## Uncharacterized protein (PA14_22870), Pseudomonas aeruginosa

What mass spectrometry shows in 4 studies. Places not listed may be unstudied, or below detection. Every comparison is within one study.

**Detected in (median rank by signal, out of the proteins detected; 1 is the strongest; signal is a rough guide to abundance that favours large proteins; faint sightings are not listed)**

* cultured cells | rank 1500 of 2600 (3 studies, 1200 to 1700)

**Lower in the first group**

* Pseudomonas aeruginosa PA14 liquid cultures; 6 h vs 1 h of growth: 1.9x (n=4)
* Pseudomonas aeruginosa PA14 liquid cultures; 10 h vs 1 h of growth: 3.4x (n=4)